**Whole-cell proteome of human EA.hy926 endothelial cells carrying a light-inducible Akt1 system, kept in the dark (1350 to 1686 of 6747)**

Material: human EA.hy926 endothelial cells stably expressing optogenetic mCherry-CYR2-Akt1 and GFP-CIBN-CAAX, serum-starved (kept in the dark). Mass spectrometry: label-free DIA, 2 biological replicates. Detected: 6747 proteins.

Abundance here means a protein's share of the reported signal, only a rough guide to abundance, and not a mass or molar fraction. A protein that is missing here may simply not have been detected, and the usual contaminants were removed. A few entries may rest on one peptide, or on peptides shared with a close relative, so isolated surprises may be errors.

1350. CTDP1 (RNA polymerase II subunit A C-terminal domain phosphatase)  130 ppm
1351. EXOC5 (Exocyst complex component 5)  130 ppm
1352. CRTAP (Cartilage-associated protein)  130 ppm
1353. ACO1 (Cytoplasmic aconitate hydratase)  130 ppm
1354. DIAPH1 (Protein diaphanous homolog 1)  130 ppm
1355. RBM4B (RNA-binding protein 4B)  130 ppm
1356. HSPBP1 (Hsp70-binding protein 1)  130 ppm
1357. FXR2 (RNA-binding protein FXR2)  130 ppm
1358. EIF3L (Eukaryotic translation initiation factor 3 subunit L)  130 ppm
1359. TMEM263 (Transmembrane protein 263)  130 ppm
1360. NMT1 (Glycylpeptide N-tetradecanoyltransferase 1)  130 ppm
1361. ATG3 (Ubiquitin-like-conjugating enzyme ATG3)  130 ppm
1362. DDB2 (DNA damage-binding protein 2)  130 ppm
1363. MRPS23 (Small ribosomal subunit protein mS23)  130 ppm
1364. PSMB5 (Proteasome subunit beta type-5)  130 ppm
1365. CRK (Adapter molecule crk)  130 ppm
1366. TM4SF1 (Transmembrane 4 L6 family member 1)  130 ppm
1367. CAMSAP2 (Calmodulin-regulated spectrin-associated protein 2)  130 ppm
1368. COPG2 (Coatomer subunit gamma-2)  130 ppm
1369. RBBP7 (Histone-binding protein RBBP7)  130 ppm
1370. RHOG (Rho-related GTP-binding protein RhoG)  130 ppm
1371. DNMBP (Dynamin-binding protein)  130 ppm
1372. AHCYL1 (S-adenosylhomocysteine hydrolase-like protein 1)  130 ppm
1373. LIMA1 (LIM domain and actin-binding protein 1)  130 ppm
1374. GRN (Progranulin)  130 ppm
1375. UBA3 (NEDD8-activating enzyme E1 catalytic subunit)  130 ppm
1376. NRGN (Neurogranin)  130 ppm
1377. EPB41L2 (Band 4.1-like protein 2)  130 ppm
1378. BZW2 (eIF5-mimic protein 1)  130 ppm
1379. AP2A2 (AP-2 complex subunit alpha-2)  130 ppm
1380. RFC4 (Replication factor C subunit 4)  130 ppm
1381. ARF6 (ADP-ribosylation factor 6)  120 ppm
1382. SCARB2 (Lysosome membrane protein 2)  120 ppm
1383. CHERP (Calcium homeostasis endoplasmic reticulum protein)  120 ppm
1384. EIF4G2 (Eukaryotic translation initiation factor 4 gamma 2)  120 ppm
1385. PIK3CG (Phosphatidylinositol 4,5-bisphosphate 3-kinase catalytic subunit gamma isoform)  120 ppm
1386. PAWR (PRKC apoptosis WT1 regulator protein)  120 ppm
1387. SORD (Sorbitol dehydrogenase)  120 ppm
1388. EMG1 (Ribosomal RNA small subunit methyltransferase NEP1)  120 ppm
1389. METAP2 (Methionine aminopeptidase 2)  120 ppm
1390. RRP12 (RRP12-like protein)  120 ppm
1391. MRPS27 (Small ribosomal subunit protein mS27)  120 ppm
1392. POLR2E (DNA-directed RNA polymerases I, II, and III subunit RPABC1)  120 ppm
1393. UNC45A (Protein unc-45 homolog A)  120 ppm
1394. CLUH (Clustered mitochondria protein homolog)  120 ppm
1395. PELP1 (Proline-, glutamic acid- and leucine-rich protein 1)  120 ppm
1396. GTF2I (General transcription factor II-I)  120 ppm
1397. TMX3 (Protein disulfide-isomerase TMX3)  120 ppm
1398. CAT (Catalase)  120 ppm
1399. TMEM33 (Transmembrane protein 33)  120 ppm
1400. DHRS2 (Dehydrogenase/reductase SDR family member 2, mitochondrial)  120 ppm
1401. GCN1 (Stalled ribosome sensor GCN1)  120 ppm
1402. PITPNB (Phosphatidylinositol transfer protein beta isoform)  120 ppm
1403. CD81 (CD81 antigen)  120 ppm
1404. FHL2 (Four and a half LIM domains protein 2)  120 ppm
1405. GFPT1 (Glutamine--fructose-6-phosphate aminotransferase [isomerizing] 1)  120 ppm
1406. TNKS1BP1 (182 kDa tankyrase-1-binding protein)  120 ppm
1407. EXOSC6 (Exosome complex component MTR3)  120 ppm
1408. DNASE2 (Deoxyribonuclease-2-alpha)  120 ppm
1409. GLRX5 (Glutaredoxin-related protein 5, mitochondrial)  120 ppm
1410. USP10 (Ubiquitin carboxyl-terminal hydrolase 10)  120 ppm
1411. BCAP31 (B-cell receptor-associated protein 31)  120 ppm
1412. SLC3A2 (Amino acid transporter heavy chain SLC3A2)  120 ppm
1413. RRM2 (Ribonucleoside-diphosphate reductase subunit M2)  120 ppm
1414. VDAC3 (Non-selective voltage-gated ion channel VDAC3)  120 ppm
1415. ABHD10 (Palmitoyl-protein thioesterase ABHD10, mitochondrial)  120 ppm
1416. RPA1 (Replication protein A 70 kDa DNA-binding subunit)  120 ppm
1417. DNAJA1 (DnaJ homolog subfamily A member 1)  120 ppm
1418. TTLL12 (Tubulin--tyrosine ligase-like protein 12)  120 ppm
1419. SPAG9 (C-Jun-amino-terminal kinase-interacting protein 4)  120 ppm
1420. TRIOBP (TRIO and F-actin-binding protein)  120 ppm
1421. ASS1 (Argininosuccinate synthase)  120 ppm
1422. PCNP (PEST proteolytic signal-containing nuclear protein)  120 ppm
1423. LPP (Lipoma-preferred partner)  120 ppm
1424. SUMF2 (Inactive C-alpha-formylglycine-generating enzyme 2)  120 ppm
1425. CPOX (Oxygen-dependent coproporphyrinogen-III oxidase, mitochondrial)  120 ppm
1426. DYSF (Dysferlin)  120 ppm
1427. PTK2 (Focal adhesion kinase 1)  120 ppm
1428. NAPG (Gamma-soluble NSF attachment protein)  120 ppm
1429. RIC8A (Chaperone Ric-8A)  120 ppm
1430. GPX1 (Glutathione peroxidase 1)  120 ppm
1431. GBA1 (Lysosomal acid glucosylceramidase)  120 ppm
1432. SYNGR2 (Synaptogyrin-2)  120 ppm
1433. PDLIM5 (PDZ and LIM domain protein 5)  120 ppm
1434. PRRC1 (Protein PRRC1)  120 ppm
1435. DDX27 (Probable ATP-dependent RNA helicase DDX27)  120 ppm
1436. PNN (Pinin)  120 ppm
1437. ME1 (NADP-dependent malic enzyme)  120 ppm
1438. ITGA2 (Integrin alpha-2)  120 ppm
1439. VPS28 (Vacuolar protein sorting-associated protein 28 homolog)  120 ppm
1440. CSTF3 (Cleavage stimulation factor subunit 3)  120 ppm
1441. ATP6V0D1 (V-type proton ATPase subunit d 1)  120 ppm
1442. HMGN2 (Non-histone chromosomal protein HMG-17)  120 ppm
1443. U2SURP (U2 snRNP-associated SURP motif-containing protein)  120 ppm
1444. CSTF1 (Cleavage stimulation factor subunit 1)  120 ppm
1445. MTREX (Exosome RNA helicase MTR4)  120 ppm
1446. EIF2AK2 (Interferon-induced, double-stranded RNA-activated protein kinase)  120 ppm
1447. NUCB2 (Nucleobindin-2)  120 ppm
1448. ENY2 (Transcription and mRNA export factor ENY2)  120 ppm
1449. ARPC2 (Actin-related protein 2/3 complex subunit 2)  120 ppm
1450. RPA3 (Replication protein A 14 kDa subunit)  120 ppm
1451. MLEC (Malectin)  120 ppm
1452. PMPCA (Mitochondrial-processing peptidase subunit alpha)  120 ppm
1453. RFC2 (Replication factor C subunit 2)  120 ppm
1454. STT3A (Dolichyl-diphosphooligosaccharide--protein glycosyltransferase subunit STT3A)  120 ppm
1455. PACSIN2 (Protein kinase C and casein kinase substrate in neurons protein 2)  120 ppm
1456. SMC1A (Structural maintenance of chromosomes protein 1A)  120 ppm
1457. LZIC (Protein LZIC)  120 ppm
1458. RAB34 (Ras-related protein Rab-34)  120 ppm
1459. TM9SF4 (Transmembrane 9 superfamily member 4)  120 ppm
1460. RRS1 (Ribosome biogenesis regulatory protein homolog)  120 ppm
1461. FAM107B (Protein FAM107B)  120 ppm
1462. SRP68 (Signal recognition particle subunit SRP68)  120 ppm
1463. HADH (Hydroxyacyl-coenzyme A dehydrogenase, mitochondrial)  120 ppm
1464. SEC24C (Protein transport protein Sec24C)  120 ppm
1465. NDUFS2 (NADH dehydrogenase [ubiquinone] iron-sulfur protein 2, mitochondrial)  120 ppm
1466. DNAJC7 (DnaJ homolog subfamily C member 7)  120 ppm
1467. MOB1B/MOB1A (MOB kinase activator 1B)  120 ppm
1468. P4HA2 (Prolyl 4-hydroxylase subunit alpha-2)  120 ppm
1469. PXN (Paxillin)  120 ppm
1470. PLP2 (Proteolipid protein 2)  120 ppm
1471. RPS29 (Small ribosomal subunit protein uS14)  120 ppm
1472. ANXA3 (Annexin A3)  120 ppm
1473. RANBP2 (E3 SUMO-protein ligase RanBP2)  120 ppm
1474. CHMP5 (Charged multivesicular body protein 5)  120 ppm
1475. MRPS11 (Small ribosomal subunit protein uS11m)  110 ppm
1476. DDX43 (Probable ATP-dependent RNA helicase DDX43)  110 ppm
1477. PSAT1 (Phosphoserine aminotransferase)  110 ppm
1478. CLTB (Clathrin light chain B)  110 ppm
1479. SNTB2 (Beta-2-syntrophin)  110 ppm
1480. MYBBP1A (Myb-binding protein 1A)  110 ppm
1481. CHMP1B (Charged multivesicular body protein 1b)  110 ppm
1482. ATP6V1G1 (V-type proton ATPase subunit G 1)  110 ppm
1483. EPHA2 (Ephrin type-A receptor 2)  110 ppm
1484. UROD (Uroporphyrinogen decarboxylase)  110 ppm
1485. HSD17B12 (Very-long-chain 3-oxoacyl-CoA reductase)  110 ppm
1486. GTF2A2 (Transcription initiation factor IIA subunit 2)  110 ppm
1487. TWF2 (Twinfilin-2)  110 ppm
1488. OGA (Protein O-GlcNAcase)  110 ppm
1489. BAG6 (Large proline-rich protein BAG6)  110 ppm
1490. RIN1 (Ras and Rab interactor 1)  110 ppm
1491. RBBP9 (Serine hydrolase RBBP9)  110 ppm
1492. HEATR1 (HEAT repeat-containing protein 1)  110 ppm
1493. ANKS1B (Ankyrin repeat and sterile alpha motif domain-containing protein 1B)  110 ppm
1494. SMC2 (Structural maintenance of chromosomes protein 2)  110 ppm
1495. PFDN5 (Prefoldin subunit 5)  110 ppm
1496. SNX5 (Sorting nexin-5)  110 ppm
1497. TSPAN3 (Tetraspanin-3)  110 ppm
1498. RIOX1 (Ribosomal oxygenase 1)  110 ppm
1499. LAMC1 (Laminin subunit gamma-1)  110 ppm
1500. HELLS (Lymphoid-specific helicase)  110 ppm
1501. OCIAD2 (OCIA domain-containing protein 2)  110 ppm
1502. BIN1 (Myc box-dependent-interacting protein 1)  110 ppm
1503. DBNL (Drebrin-like protein)  110 ppm
1504. MARCKSL1 (MARCKS-related protein)  110 ppm
1505. WDR33 (pre-mRNA 3' end processing protein WDR33)  110 ppm
1506. EDC4 (Enhancer of mRNA-decapping protein 4)  110 ppm
1507. UBLCP1 (Ubiquitin-like domain-containing CTD phosphatase 1)  110 ppm
1508. PDP1 ([Pyruvate dehydrogenase [acetyl-transferring]]-phosphatase 1, mitochondrial)  110 ppm
1509. ME2 (NAD-dependent malic enzyme, mitochondrial)  110 ppm
1510. PRPF4 (U4/U6 small nuclear ribonucleoprotein Prp4)  110 ppm
1511. PDS5A (Sister chromatid cohesion protein PDS5 homolog A)  110 ppm
1512. CD151 (CD151 antigen)  110 ppm
1513. DNAJB11 (DnaJ homolog subfamily B member 11)  110 ppm
1514. NUP98 (Nuclear pore complex protein Nup98-Nup96)  110 ppm
1515. PPP5C (Serine/threonine-protein phosphatase 5)  110 ppm
1516. COPS4 (COP9 signalosome complex subunit 4)  110 ppm
1517. MRPL38 (Large ribosomal subunit protein mL38)  110 ppm
1518. M6PR (Cation-dependent mannose-6-phosphate receptor)  110 ppm
1519. LGSN (Lengsin)  110 ppm
1520. TCAF2 (TRPM8 channel-associated factor 2)  110 ppm
1521. CPSF7 (Cleavage and polyadenylation specificity factor subunit 7)  110 ppm
1522. PAIP1 (Polyadenylate-binding protein-interacting protein 1)  110 ppm
1523. DNAJC9 (DnaJ homolog subfamily C member 9)  110 ppm
1524. AP1S1 (AP-1 complex subunit sigma-1A)  110 ppm
1525. AP1M1 (AP-1 complex subunit mu-1)  110 ppm
1526. CKAP5 (Cytoskeleton-associated protein 5)  110 ppm
1527. AGK (Acylglycerol kinase, mitochondrial)  110 ppm
1528. SUPT4H1 (Transcription elongation factor SPT4)  110 ppm
1529. HP1BP3 (Heterochromatin protein 1-binding protein 3)  110 ppm
1530. DKC1 (H/ACA ribonucleoprotein complex subunit DKC1)  110 ppm
1531. NAT10 (RNA cytidine acetyltransferase)  110 ppm
1532. NDUFA10 (NADH dehydrogenase [ubiquinone] 1 alpha subcomplex subunit 10, mitochondrial)  110 ppm
1533. TCEAL4 (Transcription elongation factor A protein-like 4)  110 ppm
1534. MRPL49 (Large ribosomal subunit protein mL49)  110 ppm
1535. TIMM10 (Mitochondrial import inner membrane translocase subunit Tim10)  110 ppm
1536. LSM2 (U6 snRNA-associated Sm-like protein LSm2)  110 ppm
1537. DNAJB4 (DnaJ homolog subfamily B member 4)  110 ppm
1538. PAPSS1 (Bifunctional 3'-phosphoadenosine 5'-phosphosulfate synthase 1)  110 ppm
1539. TSSC4 (U5 small nuclear ribonucleoprotein TSSC4)  110 ppm
1540. TMEM167A (Protein kish-A)  110 ppm
1541. CD109 (CD109 antigen)  110 ppm
1542. RAB13 (Ras-related protein Rab-13)  110 ppm
1543. OCIAD1 (OCIA domain-containing protein 1)  110 ppm
1544. PCM1 (Pericentriolar material 1 protein)  110 ppm
1545. HSP90AA4P (Putative heat shock protein HSP 90-alpha A4)  110 ppm
1546. VBP1 (Prefoldin subunit 3)  110 ppm
1547. MRPL19 (Large ribosomal subunit protein bL19m)  110 ppm
1548. AP1B1 (AP-1 complex subunit beta-1)  110 ppm
1549. PTTG1IP (Pituitary tumor-transforming gene 1 protein-interacting protein)  110 ppm
1550. CLINT1 (Clathrin interactor 1)  110 ppm
1551. UBAP2L (Ubiquitin-associated protein 2-like)  110 ppm
1552. EXOSC3 (Exosome complex component RRP40)  110 ppm
1553. ZNRD2 (Protein ZNRD2)  110 ppm
1554. CDC5L (Cell division cycle 5-like protein)  110 ppm
1555. PTGR2 (Prostaglandin reductase 2)  110 ppm
1556. CARS1 (Cysteine--tRNA ligase, cytoplasmic)  110 ppm
1557. HNRNPLL (Heterogeneous nuclear ribonucleoprotein L-like)  110 ppm
1558. PFDN1 (Prefoldin subunit 1)  110 ppm
1559. NAPA (Alpha-soluble NSF attachment protein)  110 ppm
1560. SEC24D (Protein transport protein Sec24D)  110 ppm
1561. PTPN11 (Tyrosine-protein phosphatase non-receptor type 11)  110 ppm
1562. NOP56 (Nucleolar protein 56)  110 ppm
1563. H1-10 (Histone H1.10)  110 ppm
1564. CARM1 (Histone-arginine methyltransferase CARM1)  110 ppm
1565. H1-0 (Histone H1.0)  110 ppm
1566. SHANK3 (SH3 and multiple ankyrin repeat domains protein 3)  110 ppm
1567. NDUFA2 (NADH dehydrogenase [ubiquinone] 1 alpha subcomplex subunit 2)  110 ppm
1568. TUBA1C (Tubulin alpha-1C chain)  110 ppm
1569. NT5DC1 (5'-nucleotidase domain-containing protein 1)  110 ppm
1570. MORF4L2 (Mortality factor 4-like protein 2)  110 ppm
1571. MRPL24 (Large ribosomal subunit protein uL24m)  110 ppm
1572. GRWD1 (Glutamate-rich WD repeat-containing protein 1)  110 ppm
1573. NCOA5 (Nuclear receptor coactivator 5)  110 ppm
1574. GNA11 (Guanine nucleotide-binding protein subunit alpha-11)  110 ppm
1575. URM1 (Ubiquitin-related modifier 1)  110 ppm
1576. HLA-A (HLA class I histocompatibility antigen, A alpha chain)  110 ppm
1577. SKIC8 (Superkiller complex protein 8)  110 ppm
1578. CSDE1 (Cold shock domain-containing protein E1)  110 ppm
1579. RBMS1 (RNA-binding motif, single-stranded-interacting protein 1)  110 ppm
1580. KYNU (Kynureninase)  110 ppm
1581. SNX6 (Sorting nexin-6)  110 ppm
1582. GHITM (Growth hormone-inducible transmembrane protein)  110 ppm
1583. ARFIP1 (Arfaptin-1)  110 ppm
1584. DR1 (Protein Dr1)  110 ppm
1585. RFC5 (Replication factor C subunit 5)  110 ppm
1586. TOP2A (DNA topoisomerase 2-alpha)  110 ppm
1587. DOCK6 (Dedicator of cytokinesis protein 6)  110 ppm
1588. RRM2B (Ribonucleoside-diphosphate reductase subunit M2 B)  110 ppm
1589. YKT6 (Synaptobrevin homolog YKT6)  100 ppm
1590. ACACA (Acetyl-CoA carboxylase 1)  100 ppm
1591. CHCHD3 (MICOS complex subunit MIC19)  100 ppm
1592. OSBP (Oxysterol-binding protein 1)  100 ppm
1593. ZC3H6 (Zinc finger CCCH domain-containing protein 6)  100 ppm
1594. EXOSC4 (Exosome complex component RRP41)  100 ppm
1595. TMCO1 (Calcium load-activated calcium channel)  100 ppm
1596. P3H1 (Prolyl 3-hydroxylase 1)  100 ppm
1597. PRKACA (cAMP-dependent protein kinase catalytic subunit alpha)  100 ppm
1598. SCRIB (Protein scribble homolog)  100 ppm
1599. ATP5MJ (ATP synthase F(0) complex subunit j, mitochondrial)  100 ppm
1600. BRK1 (Protein BRICK1)  100 ppm
1601. PYM1 (Partner of Y14 and mago)  100 ppm
1602. MSH6 (DNA mismatch repair protein Msh6)  100 ppm
1603. HS1BP3 (HCLS1-binding protein 3)  100 ppm
1604. ARPP19 (cAMP-regulated phosphoprotein 19)  100 ppm
1605. ECI1 (Enoyl-CoA delta isomerase 1, mitochondrial)  100 ppm
1606. FKBP7 (Peptidyl-prolyl cis-trans isomerase FKBP7)  100 ppm
1607. BAG2 (BAG family molecular chaperone regulator 2)  100 ppm
1608. FAM98A (Protein FAM98A)  100 ppm
1609. SON (Protein SON)  100 ppm
1610. CD47 (Leukocyte surface antigen CD47)  100 ppm
1611. CNOT1 (CCR4-NOT transcription complex subunit 1)  100 ppm
1612. POLR2B (DNA-directed RNA polymerase II subunit RPB2)  100 ppm
1613. GCLM (Glutamate--cysteine ligase regulatory subunit)  100 ppm
1614. HUWE1 (E3 ubiquitin-protein ligase HUWE1)  100 ppm
1615. AMPD2 (AMP deaminase 2)  100 ppm
1616. PHF6 (PHD finger protein 6)  100 ppm
1617. PIN1 (Peptidyl-prolyl cis-trans isomerase NIMA-interacting 1)  100 ppm
1618. SF3A2 (Splicing factor 3A subunit 2)  100 ppm
1619. PGRMC1 (Membrane-associated progesterone receptor component 1)  100 ppm
1620. MAPK3 (Mitogen-activated protein kinase 3)  100 ppm
1621. ARL1 (ADP-ribosylation factor-like protein 1)  100 ppm
1622. CARHSP1 (Calcium-regulated heat-stable protein 1)  100 ppm
1623. DRAP1 (Dr1-associated corepressor)  100 ppm
1624. PYCR2 (Pyrroline-5-carboxylate reductase 2)  100 ppm
1625. UQCRH (Cytochrome b-c1 complex subunit 6, mitochondrial)  100 ppm
1626. NTPCR (Cancer-related nucleoside-triphosphatase)  100 ppm
1627. PTPN1 (Tyrosine-protein phosphatase non-receptor type 1)  100 ppm
1628. AFG3L2 (Mitochondrial inner membrane m-AAA protease component AFG3L2)  100 ppm
1629. HSPA14 (Heat shock 70 kDa protein 14)  100 ppm
1630. NAA50 (N-alpha-acetyltransferase 50)  100 ppm
1631. TPP2 (Tripeptidyl-peptidase 2)  100 ppm
1632. AAR2 (Protein AAR2 homolog)  100 ppm
1633. OGFR (Opioid growth factor receptor)  100 ppm
1634. TK1 (Thymidine kinase, cytosolic)  100 ppm
1635. SF3A3 (Splicing factor 3A subunit 3)  100 ppm
1636. MRRF (Ribosome-recycling factor, mitochondrial)  100 ppm
1637. VAPB (Vesicle-associated membrane protein-associated protein B/C)  100 ppm
1638. ATL3 (Atlastin-3)  100 ppm
1639. MRPS18B (Small ribosomal subunit protein mS40)  100 ppm
1640. PARVA (Alpha-parvin)  100 ppm
1641. TBCD (Tubulin-specific chaperone D)  100 ppm
1642. SF1 (Splicing factor 1)  100 ppm
1643. NHERF2 (Na(+)/H(+) exchange regulatory cofactor NHE-RF2)  100 ppm
1644. EIF3J (Eukaryotic translation initiation factor 3 subunit J)  100 ppm
1645. VMA21 (Vacuolar ATPase assembly integral membrane protein VMA21)  100 ppm
1646. RAI14 (Ankycorbin)  100 ppm
1647. MRTO4 (mRNA turnover protein 4 homolog)  100 ppm
1648. GORASP2 (Golgi reassembly-stacking protein 2)  100 ppm
1649. HAT1 (Histone acetyltransferase type B catalytic subunit)  100 ppm
1650. ECHDC1 (Ethylmalonyl-CoA decarboxylase)  100 ppm
1651. EEF1E1 (Eukaryotic translation elongation factor 1 epsilon-1)  100 ppm
1652. EIF2B4 (Translation initiation factor eIF2B subunit delta)  100 ppm
1653. NHERF1 (Na(+)/H(+) exchange regulatory cofactor NHE-RF1)  100 ppm
1654. PPAT (Amidophosphoribosyltransferase)  100 ppm
1655. GNL3 (Guanine nucleotide-binding protein-like 3)  100 ppm
1656. UBE2E1 (Ubiquitin-conjugating enzyme E2 E1)  100 ppm
1657. ARL8A (ADP-ribosylation factor-like protein 8A)  100 ppm
1658. GRPEL1 (GrpE protein homolog 1, mitochondrial)  100 ppm
1659. PPIL1 (Peptidyl-prolyl cis-trans isomerase-like 1)  100 ppm
1660. ACTL6A (Actin-like protein 6A)  100 ppm
1661. DPY30 (Protein dpy-30 homolog)  100 ppm
1662. ARHGAP18 (Rho GTPase-activating protein 18)  100 ppm
1663. TOR1AIP1 (Torsin-1A-interacting protein 1)  100 ppm
1664. SRXN1 (Sulfiredoxin-1)  100 ppm
1665. PMPCB (Mitochondrial-processing peptidase subunit beta)  100 ppm
1666. ATP2B4 (Plasma membrane calcium-transporting ATPase 4)  100 ppm
1667. RBM17 (Splicing factor 45)  99 ppm
1668. PITRM1 (Presequence protease, mitochondrial)  99 ppm
1669. XPOT (Exportin-T)  99 ppm
1670. PAK2 (Serine/threonine-protein kinase PAK 2)  99 ppm
1671. POGLUT3 (Protein O-glucosyltransferase 3)  99 ppm
1672. MRPL11 (Large ribosomal subunit protein uL11m)  99 ppm
1673. ELAVL2 (ELAV-like protein 2)  99 ppm
1674. OSGEP (tRNA N6-adenosine threonylcarbamoyltransferase)  99 ppm
1675. UBE2V2 (Ubiquitin-conjugating enzyme E2 variant 2)  99 ppm
1676. TARDBP (TAR DNA-binding protein 43)  99 ppm
1677. DNMT1 (DNA (cytosine-5)-methyltransferase 1)  99 ppm
1678. IWS1 (Protein IWS1 homolog)  99 ppm
1679. NNT (NAD(P) transhydrogenase, mitochondrial)  99 ppm
1680. MAD2L1 (Mitotic spindle assembly checkpoint protein MAD2A)  99 ppm
1681. CPSF1 (Cleavage and polyadenylation specificity factor subunit 1)  98 ppm
1682. LAP3 (Cytosol aminopeptidase)  98 ppm
1683. USO1 (General vesicular transport factor p115)  98 ppm
1684. NDUFB9 (NADH dehydrogenase [ubiquinone] 1 beta subcomplex subunit 9)  98 ppm
1685. RAD21 (Double-strand-break repair protein rad21 homolog)  98 ppm
1686. TRIR (Telomerase RNA component interacting RNase)  98 ppm